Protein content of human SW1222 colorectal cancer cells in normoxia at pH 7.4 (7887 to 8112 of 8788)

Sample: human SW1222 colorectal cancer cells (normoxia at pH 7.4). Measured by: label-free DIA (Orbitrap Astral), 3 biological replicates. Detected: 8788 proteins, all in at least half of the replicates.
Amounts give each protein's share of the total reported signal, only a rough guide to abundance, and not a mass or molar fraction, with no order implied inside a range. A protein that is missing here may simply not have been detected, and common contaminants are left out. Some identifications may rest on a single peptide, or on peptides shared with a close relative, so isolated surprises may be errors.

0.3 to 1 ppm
AASS; AATK; ABCA2; ABHD17A; ABHD3; ACAP3; ADARB1; ADAT2; AIG1.
ANKRA2; ANKS6; AP5B1; APOL6; ARID3B; ASF1B; ASNSD1; ATG14; ATP23.
ATP7B; ATXN7L3B; B4GALNT3; B4GALT3; BAZ2B; BCL6; BFAR; BICRAL; BRWD1.
BTBD9; BTG1; C1orf159; C2orf15; C4orf33; CA2; CAMK1; CCDC71; CCDC77.
CDH6; CDK18; CEP57L1; CKS2; CNNM2; CNTROB; COL5A2; COQ4; COX19.
CPAP; CPEB4; CPTP; CREB3L4; DCLRE1A; DGKQ; DHDDS; DPP4; DPY19L3.
DUSP14; DVL3; DZIP3; EEIG1; EFEMP1; EFNA4; ERN1; ERO1B; ERRFI1.
ESCO1; ETFRF1; F10; FAAP24; FADS1; FAM161A; FAN1; FANCG; FBXO46.
FBXO5; FBXW8; FCHSD2; FEM1B; FERMT3; FGD3; G2E3; GNA11; GRAMD2B.
GTF2IRD2; GYG2; GZF1; HAS3; HECA; HLA-B; HPS4; HYI; ICAM1.
IFT43; IGSF9; IL13RA1; JADE2; KATNBL1; KAZN; KCNK5; KCTD20; KCTD21.
KDELR2; KDM4C; KIF13A; KIF7; LAGE3; LAMP2; LNX2; LPIN3; LRRC28.
LRRC75A; LYRM7; MACIR; MALSU1; MAP3K5; MAST4; MIB2; MIIP; MLXIPL.
MMP9; MREG; MTMR4; MYBL2; NEK2; NFATC2; NKD2; NPHP4; NQO2.
NR1D1; NSUN3; OGFOD2; P3H4; PAX9; PCOLCE; PCP4; PER2; PGLYRP2.
PIGN; PIGX; PJA2; PLA2G6; PLEKHA4; PLEKHO2; PNPLA2; PPP2R3C; PRKAG2.
PRKD3; PTTG1; PWWP2B; RAB29; RAD51D; RANGRF; RASSF10; RBPMS; RCAN1.
RFXANK; RIN2; RNF111; RNF145; RPL26L1; RPS6KC1; RTKN2; SAV1; SBNO2.
SCNN1A; SCRN1; SDCBP2; SEMA3A; SEMA4C; SERGEF; SHBG; SIMC1; SLC25A39.
SLC49A4; SP2; SPIRE2; ST3GAL2; STC2; SUPT3H; SYTL4; TATDN2; TBC1D16.
TBC1D31; TCHP; TFCP2L1; TLCD1; TMEM129; TMEM141; TPBG; TPST1; TRAPPC6A.
TRIB3; TSC22D1; TSPAN9; TTC14; TTC7A; TYMP; UBIAD1; ULBP3; URM1.
USP12; USP45; VCPKMT; WDFY2; WDR19; WDR35; WDR53; XRCC2; YOD1.
ZBTB4; ZBTB5; ZDHHC12; ZDHHC21; ZMAT5; ZNF101; ZNF17; ZNF205; ZNF407.
ZNF410; ZNF430; ZNF507; ZNF557; ZNF562; ZNF566; ZNF616; ZNF618; ZNF91.
ZSCAN26.